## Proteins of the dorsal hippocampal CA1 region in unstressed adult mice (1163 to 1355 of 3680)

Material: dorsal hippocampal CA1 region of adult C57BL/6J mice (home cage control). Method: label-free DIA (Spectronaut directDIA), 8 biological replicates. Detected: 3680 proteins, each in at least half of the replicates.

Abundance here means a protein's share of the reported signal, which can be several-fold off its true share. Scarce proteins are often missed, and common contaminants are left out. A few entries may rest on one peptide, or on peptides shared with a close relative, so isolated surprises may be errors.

{"gene_name": "Tmx4", "accession": "Q8C0L0", "name": "Thioredoxin-related transmembrane protein 4", "share (%)": 0.011, "found_in": "8/8"}
{"gene_name": "Cops7a", "accession": "Q9CZ04", "name": "COP9 signalosome complex subunit 7a", "share (%)": 0.011, "found_in": "8/8"}
{"gene_name": "Mtarc2", "accession": "Q922Q1", "name": "Mitochondrial amidoxime reducing component 2", "share (%)": 0.011, "found_in": "8/8"}
{"gene_name": "Stk39", "accession": "Q9Z1W9", "name": "STE20/SPS1-related proline-alanine-rich protein kinase", "share (%)": 0.011, "found_in": "8/8"}
{"gene_name": "Enoph1", "accession": "Q8BGB7", "name": "Enolase-phosphatase E1", "share (%)": 0.011, "found_in": "8/8"}
{"gene_name": "Psmd13", "accession": "Q9WVJ2", "name": "26S proteasome non-ATPase regulatory subunit 13", "share (%)": 0.011, "found_in": "8/8"}
{"gene_name": "Hsd17b4", "accession": "P51660", "name": "Peroxisomal multifunctional enzyme type 2", "share (%)": 0.011, "found_in": "8/8"}
{"gene_name": "Dnaja1", "accession": "P63037", "name": "DnaJ homolog subfamily A member 1", "share (%)": 0.011, "found_in": "8/8"}
{"gene_name": "Exoc8", "accession": "Q6PGF7", "name": "Exocyst complex component 8", "share (%)": 0.011, "found_in": "8/8"}
{"gene_name": "Ppt1", "accession": "O88531", "name": "Palmitoyl-protein thioesterase 1", "share (%)": 0.011, "found_in": "8/8"}
{"gene_name": "Cacybp", "accession": "Q9CXW3", "name": "Calcyclin-binding protein", "share (%)": 0.011, "found_in": "8/8"}
{"gene_name": "Gclc", "accession": "P97494", "name": "Glutamate--cysteine ligase catalytic subunit", "share (%)": 0.011, "found_in": "8/8"}
{"gene_name": "Rpl32", "accession": "P62911", "name": "Large ribosomal subunit protein eL32", "share (%)": 0.011, "found_in": "8/8"}
{"gene_name": "Lmnb1", "accession": "P14733", "name": "Lamin-B1", "share (%)": 0.011, "found_in": "8/8"}
{"gene_name": "Pacsin2", "accession": "Q9WVE8", "name": "Protein kinase C and casein kinase substrate in neurons protein 2", "share (%)": 0.011, "found_in": "8/8"}
{"gene_name": "Nedd8", "accession": "P29595", "name": "Ubiquitin-like protein NEDD8", "share (%)": 0.011, "found_in": "6/8"}
{"gene_name": "Snx27", "accession": "Q3UHD6", "name": "Sorting nexin-27", "share (%)": 0.011, "found_in": "8/8"}
{"gene_name": "Lynx1", "accession": "P0DP60", "name": "Ly-6/neurotoxin-like protein 1", "share (%)": 0.011, "found_in": "8/8"}
{"gene_name": "Dlgap1", "accession": "Q9D415", "name": "Disks large-associated protein 1", "share (%)": 0.011, "found_in": "8/8"}
{"gene_name": "Rims1", "accession": "Q99NE5", "name": "Regulating synaptic membrane exocytosis protein 1", "share (%)": 0.011, "found_in": "8/8"}
{"gene_name": "Prmt1", "accession": "Q9JIF0", "name": "Protein arginine N-methyltransferase 1", "share (%)": 0.011, "found_in": "8/8"}
{"gene_name": "Me3", "accession": "Q8BMF3", "name": "NADP-dependent malic enzyme, mitochondrial", "share (%)": 0.011, "found_in": "8/8"}
{"gene_name": "Lrrc47", "accession": "Q505F5", "name": "Leucine-rich repeat-containing protein 47", "share (%)": 0.011, "found_in": "8/8"}
{"gene_name": "Rab1b", "accession": "Q9D1G1", "name": "Ras-related protein Rab-1B", "share (%)": 0.011, "found_in": "8/8"}
{"gene_name": "Gltp", "accession": "Q9JL62", "name": "Glycolipid transfer protein", "share (%)": 0.011, "found_in": "8/8"}
{"gene_name": "Chmp4b", "accession": "Q9D8B3", "name": "Charged multivesicular body protein 4b", "share (%)": 0.011, "found_in": "8/8"}
{"gene_name": "Mfn2", "accession": "Q80U63", "name": "Mitofusin-2", "share (%)": 0.011, "found_in": "8/8"}
{"gene_name": "Cyb5r1", "accession": "Q9DB73", "name": "NADH-cytochrome b5 reductase 1", "share (%)": 0.011, "found_in": "8/8"}
{"gene_name": "Snrpf", "accession": "P62307", "name": "Small nuclear ribonucleoprotein F", "share (%)": 0.011, "found_in": "8/8"}
{"gene_name": "Kif21a", "accession": "Q9QXL2", "name": "Kinesin-like protein KIF21A", "share (%)": 0.011, "found_in": "8/8"}
{"gene_name": "Hagh", "accession": "Q99KB8", "name": "Hydroxyacylglutathione hydrolase, mitochondrial", "share (%)": 0.011, "found_in": "8/8"}
{"gene_name": "Rab35", "accession": "Q6PHN9", "name": "Ras-related protein Rab-35", "share (%)": 0.011, "found_in": "8/8"}
{"gene_name": "Map6d1", "accession": "Q14BB9", "name": "MAP6 domain-containing protein 1", "share (%)": 0.011, "found_in": "8/8"}
{"gene_name": "Cacna2d3", "accession": "Q9Z1L5", "name": "Voltage-dependent calcium channel subunit alpha-2/delta-3", "share (%)": 0.011, "found_in": "8/8"}
{"gene_name": "Paip1", "accession": "Q8VE62", "name": "Polyadenylate-binding protein-interacting protein 1", "share (%)": 0.011, "found_in": "8/8"}
{"gene_name": "Mlf2", "accession": "Q99KX1", "name": "Myeloid leukemia factor 2", "share (%)": 0.011, "found_in": "8/8"}
{"gene_name": "Map7d1", "accession": "A2AJI0", "name": "MAP7 domain-containing protein 1", "share (%)": 0.011, "found_in": "8/8"}
{"gene_name": "Scg2", "accession": "Q03517", "name": "Secretogranin-2", "share (%)": 0.011, "found_in": "8/8"}
{"gene_name": "Timm50", "accession": "Q9D880", "name": "Mitochondrial import inner membrane translocase subunit TIM50", "share (%)": 0.011, "found_in": "8/8"}
{"gene_name": "Pygl", "accession": "Q9ET01", "name": "Glycogen phosphorylase, liver form", "share (%)": 0.011, "found_in": "8/8"}
{"gene_name": "Dgkz", "accession": "Q80UP3", "name": "Diacylglycerol kinase zeta", "share (%)": 0.011, "found_in": "8/8"}
{"gene_name": "Vars1", "accession": "Q9Z1Q9", "name": "Valine--tRNA ligase", "share (%)": 0.011, "found_in": "8/8"}
{"gene_name": "Gnai3", "accession": "Q9DC51", "name": "Guanine nucleotide-binding protein G(i) subunit alpha-3", "share (%)": 0.011, "found_in": "8/8"}
{"gene_name": "Paics", "accession": "Q9DCL9", "name": "Bifunctional phosphoribosylaminoimidazole carboxylase/phosphoribosylaminoimidazole succinocarboxamide synthetase", "share (%)": 0.011, "found_in": "8/8"}
{"gene_name": "Fam177a1", "accession": "Q8BR63", "name": "Protein FAM177A1", "share (%)": 0.011, "found_in": "8/8"}
{"gene_name": "Syt7", "accession": "Q9R0N7", "name": "Synaptotagmin-7", "share (%)": 0.011, "found_in": "8/8"}
{"gene_name": "Grm5", "accession": "Q3UVX5", "name": "Metabotropic glutamate receptor 5", "share (%)": 0.011, "found_in": "8/8"}
{"gene_name": "Acad9", "accession": "Q8JZN5", "name": "Complex I assembly factor ACAD9, mitochondrial", "share (%)": 0.011, "found_in": "8/8"}
{"gene_name": "Gart", "accession": "Q64737", "name": "Trifunctional purine biosynthetic protein adenosine-3", "share (%)": 0.011, "found_in": "8/8"}
{"gene_name": "Rheb", "accession": "Q921J2", "name": "GTP-binding protein Rheb", "share (%)": 0.011, "found_in": "8/8"}
{"gene_name": "Rab3b", "accession": "Q9CZT8", "name": "Ras-related protein Rab-3B", "share (%)": 0.011, "found_in": "8/8"}
{"gene_name": "Arfgap1", "accession": "Q9EPJ9", "name": "ADP-ribosylation factor GTPase-activating protein 1", "share (%)": 0.011, "found_in": "8/8"}
{"gene_name": "Glrx5", "accession": "Q80Y14", "name": "Glutaredoxin-related protein 5, mitochondrial", "share (%)": 0.011, "found_in": "8/8"}
{"gene_name": "Map1s", "accession": "Q8C052", "name": "Microtubule-associated protein 1S", "share (%)": 0.011, "found_in": "8/8"}
{"gene_name": "Lancl2", "accession": "Q9JJK2", "name": "LanC-like protein 2", "share (%)": 0.011, "found_in": "8/8"}
{"gene_name": "Psmb3", "accession": "Q9R1P1", "name": "Proteasome subunit beta type-3", "share (%)": 0.011, "found_in": "8/8"}
{"gene_name": "Tmsb4x", "accession": "P20065", "name": "Thymosin beta-4", "share (%)": 0.011, "found_in": "8/8"}
{"gene_name": "Cspg5", "accession": "Q71M36", "name": "Chondroitin sulfate proteoglycan 5", "share (%)": 0.011, "found_in": "8/8"}
{"gene_name": "L2hgdh", "accession": "Q91YP0", "name": "L-2-hydroxyglutarate dehydrogenase, mitochondrial", "share (%)": 0.01, "found_in": "8/8"}
{"gene_name": "Gad1", "accession": "P48318", "name": "Glutamate decarboxylase 1", "share (%)": 0.01, "found_in": "8/8"}
{"gene_name": "Fah", "accession": "P35505", "name": "Fumarylacetoacetase", "share (%)": 0.01, "found_in": "8/8"}
{"gene_name": "Tspan2", "accession": "Q922J6", "name": "Tetraspanin-2", "share (%)": 0.01, "found_in": "8/8"}
{"gene_name": "Chordc1", "accession": "Q9D1P4", "name": "Cysteine and histidine-rich domain-containing protein 1", "share (%)": 0.01, "found_in": "8/8"}
{"gene_name": "Ncam2", "accession": "O35136", "name": "Neural cell adhesion molecule 2", "share (%)": 0.01, "found_in": "8/8"}
{"gene_name": "Slc25a23", "accession": "Q6GQS1", "name": "Mitochondrial adenyl nucleotide antiporter SLC25A23", "share (%)": 0.01, "found_in": "8/8"}
{"gene_name": "Rpl26", "accession": "P61255", "name": "Large ribosomal subunit protein uL24", "share (%)": 0.01, "found_in": "8/8"}
{"gene_name": "Trim3", "accession": "Q9R1R2", "name": "Tripartite motif-containing protein 3", "share (%)": 0.01, "found_in": "8/8"}
{"gene_name": "Akr7a2", "accession": "Q8CG76", "name": "Aflatoxin B1 aldehyde reductase member 2", "share (%)": 0.01, "found_in": "8/8"}
{"gene_name": "Cnksr2", "accession": "Q80YA9", "name": "Connector enhancer of kinase suppressor of ras 2", "share (%)": 0.01, "found_in": "8/8"}
{"gene_name": "Gdap1l1", "accession": "Q8VE33", "name": "Ganglioside-induced differentiation-associated protein 1-like 1", "share (%)": 0.01, "found_in": "8/8"}
{"gene_name": "Rnf141", "accession": "Q99MB7", "name": "RING finger protein 141", "share (%)": 0.01, "found_in": "7/8"}
{"gene_name": "Trim2", "accession": "Q9ESN6", "name": "Tripartite motif-containing protein 2", "share (%)": 0.01, "found_in": "8/8"}
{"gene_name": "Prpsap2", "accession": "Q8R574", "name": "Phosphoribosyl pyrophosphate synthase-associated protein 2", "share (%)": 0.01, "found_in": "8/8"}
{"gene_name": "Nit1", "accession": "Q8VDK1", "name": "Deaminated glutathione amidase", "share (%)": 0.01, "found_in": "8/8"}
{"gene_name": "Gmps", "accession": "Q3THK7", "name": "GMP synthase [glutamine-hydrolyzing]", "share (%)": 0.01, "found_in": "8/8"}
{"gene_name": "Acaa1a", "accession": "Q921H8", "name": "3-ketoacyl-CoA thiolase A, peroxisomal", "share (%)": 0.01, "found_in": "8/8"}
{"gene_name": "Gad2", "accession": "P48320", "name": "Glutamate decarboxylase 2", "share (%)": 0.01, "found_in": "8/8"}
{"gene_name": "Aqp4", "accession": "P55088", "name": "Aquaporin-4", "share (%)": 0.01, "found_in": "8/8"}
{"gene_name": "Psmd14", "accession": "O35593", "name": "26S proteasome non-ATPase regulatory subunit 14", "share (%)": 0.01, "found_in": "8/8"}
{"gene_name": "Apmap", "accession": "Q9D7N9", "name": "Adipocyte plasma membrane-associated protein", "share (%)": 0.01, "found_in": "8/8"}
{"gene_name": "Psmd4", "accession": "O35226", "name": "26S proteasome non-ATPase regulatory subunit 4", "share (%)": 0.01, "found_in": "8/8"}
{"gene_name": "Nlgn3", "accession": "Q8BYM5", "name": "Neuroligin-3", "share (%)": 0.01, "found_in": "8/8"}
{"gene_name": "Flot2", "accession": "Q60634", "name": "Flotillin-2", "share (%)": 0.01, "found_in": "8/8"}
{"gene_name": "Abhd16a", "accession": "Q9Z1Q2", "name": "Phosphatidylserine lipase ABHD16A", "share (%)": 0.01, "found_in": "8/8"}
{"gene_name": "Cyrib", "accession": "Q921M7", "name": "CYFIP-related Rac1 interactor B", "share (%)": 0.01, "found_in": "8/8"}
{"gene_name": "Adcy9", "accession": "P51830", "name": "Adenylate cyclase type 9", "share (%)": 0.01, "found_in": "8/8"}
{"gene_name": "Guk1", "accession": "Q64520", "name": "Guanylate kinase", "share (%)": 0.01, "found_in": "8/8"}
{"gene_name": "Ndufa11", "accession": "Q9D8B4", "name": "NADH dehydrogenase [ubiquinone] 1 alpha subcomplex subunit 11", "share (%)": 0.01, "found_in": "8/8"}
{"gene_name": "App", "accession": "P12023", "name": "Amyloid-beta precursor protein", "share (%)": 0.01, "found_in": "8/8"}
{"gene_name": "Eif4e", "accession": "P63073", "name": "Eukaryotic translation initiation factor 4E", "share (%)": 0.01, "found_in": "8/8"}
{"gene_name": "Psmd9", "accession": "Q9CR00", "name": "26S proteasome non-ATPase regulatory subunit 9", "share (%)": 0.01, "found_in": "8/8"}
{"gene_name": "Cacng3", "accession": "Q9JJV5", "name": "Voltage-dependent calcium channel gamma-3 subunit", "share (%)": 0.01, "found_in": "8/8"}
{"gene_name": "Dclk2", "accession": "Q6PGN3", "name": "Serine/threonine-protein kinase DCLK2", "share (%)": 0.01, "found_in": "8/8"}
{"gene_name": "Ccdc177", "accession": "Q3UHB8", "name": "Coiled-coil domain-containing protein 177", "share (%)": 0.01, "found_in": "8/8"}
{"gene_name": "Gng12", "accession": "Q9DAS9", "name": "Guanine nucleotide-binding protein G(I)/G(S)/G(O) subunit gamma-12", "share (%)": 0.01, "found_in": "8/8"}
{"gene_name": "Nfu1", "accession": "Q9QZ23", "name": "NFU1 iron-sulfur cluster scaffold homolog, mitochondrial", "share (%)": 0.01, "found_in": "8/8"}
{"gene_name": "Vcl", "accession": "Q64727", "name": "Vinculin", "share (%)": 0.01, "found_in": "8/8"}
{"gene_name": "Tecpr1", "accession": "Q80VP0", "name": "Tectonin beta-propeller repeat-containing protein 1", "share (%)": 0.01, "found_in": "8/8"}
{"gene_name": "Ckap5", "accession": "A2AGT5", "name": "Cytoskeleton-associated protein 5", "share (%)": 0.01, "found_in": "8/8"}
{"gene_name": "Ccny", "accession": "Q8BGU5", "name": "Cyclin-Y", "share (%)": 0.01, "found_in": "8/8"}
{"gene_name": "Praf2", "accession": "Q9JIG8", "name": "PRA1 family protein 2", "share (%)": 0.01, "found_in": "8/8"}
{"gene_name": "Nif3l1", "accession": "Q9EQ80", "name": "NIF3-like protein 1", "share (%)": 0.01, "found_in": "8/8"}
{"gene_name": "Ezr", "accession": "P26040", "name": "Ezrin", "share (%)": 0.01, "found_in": "8/8"}
{"gene_name": "Pspc1", "accession": "Q8R326", "name": "Paraspeckle component 1", "share (%)": 0.01, "found_in": "8/8"}
{"gene_name": "Scn2b", "accession": "Q56A07", "name": "Sodium channel regulatory subunit beta-2", "share (%)": 0.01, "found_in": "8/8"}
{"gene_name": "Farsb", "accession": "Q9WUA2", "name": "Phenylalanine--tRNA ligase beta subunit", "share (%)": 0.01, "found_in": "8/8"}
{"gene_name": "Mtmr2", "accession": "Q9Z2D1", "name": "Phosphatidylinositol-3,5-bisphosphate 3-phosphatase MTMR2", "share (%)": 0.0099, "found_in": "8/8"}
{"gene_name": "Psmd11", "accession": "Q8BG32", "name": "26S proteasome non-ATPase regulatory subunit 11", "share (%)": 0.0099, "found_in": "8/8"}
{"gene_name": "Ensa", "accession": "P60840", "name": "Alpha-endosulfine", "share (%)": 0.0099, "found_in": "8/8"}
{"gene_name": "L1cam", "accession": "P11627", "name": "Neural cell adhesion molecule L1", "share (%)": 0.0099, "found_in": "8/8"}
{"gene_name": "Tbc1d24", "accession": "Q3UUG6", "name": "TBC1 domain family member 24", "share (%)": 0.0099, "found_in": "8/8"}
{"gene_name": "Pdcd5", "accession": "P56812", "name": "Programmed cell death protein 5", "share (%)": 0.0099, "found_in": "8/8"}
{"gene_name": "Rpl31", "accession": "P62900", "name": "Large ribosomal subunit protein eL31", "share (%)": 0.0099, "found_in": "8/8"}
{"gene_name": "Ctsb", "accession": "P10605", "name": "Cathepsin B", "share (%)": 0.0099, "found_in": "8/8"}
{"gene_name": "Fkbp3", "accession": "Q62446", "name": "Peptidyl-prolyl cis-trans isomerase FKBP3", "share (%)": 0.0099, "found_in": "8/8"}
{"gene_name": "Dnaja3", "accession": "Q99M87", "name": "DnaJ homolog subfamily A member 3, mitochondrial", "share (%)": 0.0099, "found_in": "8/8"}
{"gene_name": "Klc1", "accession": "O88447", "name": "Kinesin light chain 1", "share (%)": 0.0099, "found_in": "8/8"}
{"gene_name": "Tln2", "accession": "Q71LX4", "name": "Talin-2", "share (%)": 0.0098, "found_in": "8/8"}
{"gene_name": "Padi2", "accession": "Q08642", "name": "Protein-arginine deiminase type-2", "share (%)": 0.0098, "found_in": "8/8"}
{"gene_name": "Smpd3", "accession": "Q9JJY3", "name": "Sphingomyelin phosphodiesterase 3", "share (%)": 0.0098, "found_in": "8/8"}
{"gene_name": "Lin7c", "accession": "O88952", "name": "Protein lin-7 homolog C", "share (%)": 0.0098, "found_in": "8/8"}
{"gene_name": "Gas7", "accession": "Q60780", "name": "Growth arrest-specific protein 7", "share (%)": 0.0098, "found_in": "8/8"}
{"gene_name": "Mpi", "accession": "Q924M7", "name": "Mannose-6-phosphate isomerase", "share (%)": 0.0098, "found_in": "8/8"}
{"gene_name": "Cul5", "accession": "Q9D5V5", "name": "Cullin-5", "share (%)": 0.0098, "found_in": "8/8"}
{"gene_name": "Kiaa0513", "accession": "Q8R0A7", "name": "Uncharacterized protein KIAA0513", "share (%)": 0.0097, "found_in": "8/8"}
{"gene_name": "Ntrk2", "accession": "P15209", "name": "BDNF/NT-3 growth factors receptor", "share (%)": 0.0097, "found_in": "8/8"}
{"gene_name": "Gmppb", "accession": "Q8BTZ7", "name": "Mannose-1-phosphate guanylyltransferase catalytic subunit beta", "share (%)": 0.0097, "found_in": "8/8"}
{"gene_name": "Nap1l1", "accession": "P28656", "name": "Nucleosome assembly protein 1-like 1", "share (%)": 0.0097, "found_in": "8/8"}
{"gene_name": "Tars1", "accession": "Q9D0R2", "name": "Threonine--tRNA ligase 1, cytoplasmic", "share (%)": 0.0097, "found_in": "8/8"}
{"gene_name": "Ptbp2", "accession": "Q91Z31", "name": "Polypyrimidine tract-binding protein 2", "share (%)": 0.0097, "found_in": "8/8"}
{"gene_name": "Inpp1", "accession": "P49442", "name": "Inositol polyphosphate 1-phosphatase", "share (%)": 0.0097, "found_in": "8/8"}
{"gene_name": "Mff", "accession": "Q6PCP5", "name": "Mitochondrial fission factor", "share (%)": 0.0097, "found_in": "8/8"}
{"gene_name": "Tomm34", "accession": "Q9CYG7", "name": "Mitochondrial import receptor subunit TOM34", "share (%)": 0.0097, "found_in": "8/8"}
{"gene_name": "Ak5", "accession": "Q920P5", "name": "Adenylate kinase isoenzyme 5", "share (%)": 0.0096, "found_in": "8/8"}
{"gene_name": "Sdhc", "accession": "Q9CZB0", "name": "Succinate dehydrogenase cytochrome b560 subunit, mitochondrial", "share (%)": 0.0096, "found_in": "8/8"}
{"gene_name": "Trim28", "accession": "Q62318", "name": "Transcription intermediary factor 1-beta", "share (%)": 0.0096, "found_in": "8/8"}
{"gene_name": "Csde1", "accession": "Q91W50", "name": "Cold shock domain-containing protein E1", "share (%)": 0.0096, "found_in": "8/8"}
{"gene_name": "Vps51", "accession": "Q3UVL4", "name": "Vacuolar protein sorting-associated protein 51 homolog", "share (%)": 0.0096, "found_in": "8/8"}
{"gene_name": "Mapre2", "accession": "Q8R001", "name": "Microtubule-associated protein RP/EB family member 2", "share (%)": 0.0096, "found_in": "8/8"}
{"gene_name": "Hsd17b12", "accession": "O70503", "name": "Very-long-chain 3-oxoacyl-CoA reductase", "share (%)": 0.0096, "found_in": "8/8"}
{"gene_name": "Pip4k2a", "accession": "O70172", "name": "Phosphatidylinositol 5-phosphate 4-kinase type-2 alpha", "share (%)": 0.0096, "found_in": "8/8"}
{"gene_name": "Psmd8", "accession": "Q9CX56", "name": "26S proteasome non-ATPase regulatory subunit 8", "share (%)": 0.0095, "found_in": "8/8"}
{"gene_name": "Kctd12", "accession": "Q6WVG3", "name": "BTB/POZ domain-containing protein KCTD12", "share (%)": 0.0095, "found_in": "8/8"}
{"gene_name": "Uso1", "accession": "Q9Z1Z0", "name": "General vesicular transport factor p115", "share (%)": 0.0095, "found_in": "8/8"}
{"gene_name": "Copa", "accession": "Q8CIE6", "name": "Coatomer subunit alpha", "share (%)": 0.0095, "found_in": "8/8"}
{"gene_name": "Dync1li2", "accession": "Q6PDL0", "name": "Cytoplasmic dynein 1 light intermediate chain 2", "share (%)": 0.0095, "found_in": "8/8"}
{"gene_name": "Nudt21", "accession": "Q9CQF3", "name": "Cleavage and polyadenylation specificity factor subunit 5", "share (%)": 0.0095, "found_in": "8/8"}
{"gene_name": "Iqgap2", "accession": "Q3UQ44", "name": "Ras GTPase-activating-like protein IQGAP2", "share (%)": 0.0095, "found_in": "8/8"}
{"gene_name": "Alg2", "accession": "Q9DBE8", "name": "Alpha-1,3/1,6-mannosyltransferase ALG2", "share (%)": 0.0095, "found_in": "8/8"}
{"gene_name": "Pnpo", "accession": "Q91XF0", "name": "Pyridoxine-5'-phosphate oxidase", "share (%)": 0.0095, "found_in": "8/8"}
{"gene_name": "Acadm", "accession": "P45952", "name": "Medium-chain specific acyl-CoA dehydrogenase, mitochondrial", "share (%)": 0.0094, "found_in": "8/8"}
{"gene_name": "Fech", "accession": "P22315", "name": "Ferrochelatase, mitochondrial", "share (%)": 0.0094, "found_in": "8/8"}
{"gene_name": "Slc1a4", "accession": "O35874", "name": "Neutral amino acid transporter A", "share (%)": 0.0094, "found_in": "8/8"}
{"gene_name": "Aco1", "accession": "P28271", "name": "Cytoplasmic aconitate hydratase", "share (%)": 0.0094, "found_in": "8/8"}
{"gene_name": "Nrxn3", "accession": "Q6P9K9", "name": "Neurexin-3", "share (%)": 0.0094, "found_in": "8/8"}
{"gene_name": "Ak2", "accession": "Q9WTP6", "name": "Adenylate kinase 2, mitochondrial", "share (%)": 0.0093, "found_in": "8/8"}
{"gene_name": "Elmo2", "accession": "Q8BHL5", "name": "Engulfment and cell motility protein 2", "share (%)": 0.0093, "found_in": "8/8"}
{"gene_name": "Mtpn", "accession": "P62774", "name": "Myotrophin", "share (%)": 0.0093, "found_in": "8/8"}
{"gene_name": "Actr1b", "accession": "Q8R5C5", "name": "Beta-centractin", "share (%)": 0.0093, "found_in": "8/8"}
{"gene_name": "Trappc5", "accession": "Q9CQA1", "name": "Trafficking protein particle complex subunit 5", "share (%)": 0.0093, "found_in": "8/8"}
{"gene_name": "Syt2", "accession": "P46097", "name": "Synaptotagmin-2", "share (%)": 0.0093, "found_in": "8/8"}
{"gene_name": "Epn2", "accession": "Q8CHU3", "name": "Epsin-2", "share (%)": 0.0092, "found_in": "8/8"}
{"gene_name": "Ubxn6", "accession": "Q99PL6", "name": "UBX domain-containing protein 6", "share (%)": 0.0092, "found_in": "8/8"}
{"gene_name": "Wbp2", "accession": "P97765", "name": "WW domain-binding protein 2", "share (%)": 0.0092, "found_in": "8/8"}
{"gene_name": "Acat2", "accession": "Q8CAY6", "name": "Acetyl-CoA acetyltransferase, cytosolic", "share (%)": 0.0092, "found_in": "8/8"}
{"gene_name": "Pcyt2", "accession": "Q922E4", "name": "Ethanolamine-phosphate cytidylyltransferase", "share (%)": 0.0092, "found_in": "8/8"}
{"gene_name": "Map2k4", "accession": "P47809", "name": "Dual specificity mitogen-activated protein kinase kinase 4", "share (%)": 0.0092, "found_in": "8/8"}
{"gene_name": "Ruvbl2", "accession": "Q9WTM5", "name": "RuvB-like 2", "share (%)": 0.0092, "found_in": "8/8"}
{"gene_name": "S100a13", "accession": "P97352", "name": "Protein S100-A13", "share (%)": 0.0092, "found_in": "7/8"}
{"gene_name": "Setd7", "accession": "Q8VHL1", "name": "Histone-lysine N-methyltransferase SETD7", "share (%)": 0.0092, "found_in": "8/8"}
{"gene_name": "Rab5b", "accession": "P61021", "name": "Ras-related protein Rab-5B", "share (%)": 0.0092, "found_in": "8/8"}
{"gene_name": "Ddx6", "accession": "P54823", "name": "Probable ATP-dependent RNA helicase DDX6", "share (%)": 0.0092, "found_in": "8/8"}
{"gene_name": "Dcps", "accession": "Q9DAR7", "name": "m7GpppX diphosphatase", "share (%)": 0.0092, "found_in": "8/8"}
{"gene_name": "Nfs1", "accession": "Q9Z1J3", "name": "Cysteine desulfurase", "share (%)": 0.0092, "found_in": "8/8"}
{"gene_name": "Klc2", "accession": "O88448", "name": "Kinesin light chain 2", "share (%)": 0.0092, "found_in": "8/8"}
{"gene_name": "Gatd1", "accession": "Q8BFQ8", "name": "Glutamine amidotransferase-like class 1 domain-containing protein 1", "share (%)": 0.0091, "found_in": "8/8"}
{"gene_name": "Carmil2", "accession": "Q3V3V9", "name": "Capping protein, Arp2/3 and myosin-I linker protein 2", "share (%)": 0.0091, "found_in": "8/8"}
{"gene_name": "Arhgap44", "accession": "Q5SSM3", "name": "Rho GTPase-activating protein 44", "share (%)": 0.0091, "found_in": "8/8"}
{"gene_name": "Mpp1", "accession": "P70290", "name": "55 kDa erythrocyte membrane protein", "share (%)": 0.0091, "found_in": "8/8"}
{"gene_name": "Rab21", "accession": "P35282", "name": "Ras-related protein Rab-21", "share (%)": 0.0091, "found_in": "8/8"}
{"gene_name": "Rad23b", "accession": "P54728", "name": "UV excision repair protein RAD23 homolog B", "share (%)": 0.0091, "found_in": "8/8"}
{"gene_name": "Inpp4a", "accession": "Q9EPW0", "name": "Inositol polyphosphate-4-phosphatase type I A", "share (%)": 0.0091, "found_in": "8/8"}
{"gene_name": "Pygm", "accession": "Q9WUB3", "name": "Glycogen phosphorylase, muscle form", "share (%)": 0.0091, "found_in": "8/8"}
{"gene_name": "Rap2a", "accession": "Q80ZJ1", "name": "Ras-related protein Rap-2a", "share (%)": 0.0091, "found_in": "8/8"}
{"gene_name": "Mtor", "accession": "Q9JLN9", "name": "Serine/threonine-protein kinase mTOR", "share (%)": 0.0091, "found_in": "8/8"}
{"gene_name": "Pcbp2", "accession": "Q61990", "name": "Poly(rC)-binding protein 2", "share (%)": 0.0091, "found_in": "8/8"}
{"gene_name": "Hacd3", "accession": "Q8K2C9", "name": "Very-long-chain (3R)-3-hydroxyacyl-CoA dehydratase 3", "share (%)": 0.0091, "found_in": "8/8"}
{"gene_name": "Txnrd1", "accession": "Q9JMH6", "name": "Thioredoxin reductase 1, cytoplasmic", "share (%)": 0.0091, "found_in": "8/8"}
{"gene_name": "Usp14", "accession": "Q9JMA1", "name": "Ubiquitin carboxyl-terminal hydrolase 14", "share (%)": 0.0091, "found_in": "8/8"}
{"gene_name": "Rpl38", "accession": "Q9JJI8", "name": "Large ribosomal subunit protein eL38", "share (%)": 0.009, "found_in": "8/8"}
{"gene_name": "Abhd12", "accession": "Q99LR1", "name": "Lysophosphatidylserine lipase ABHD12", "share (%)": 0.009, "found_in": "8/8"}
{"gene_name": "Svip", "accession": "Q3UZP4", "name": "Small VCP/p97-interacting protein", "share (%)": 0.009, "found_in": "8/8"}
{"gene_name": "Pls3", "accession": "Q99K51", "name": "Plastin-3", "share (%)": 0.009, "found_in": "8/8"}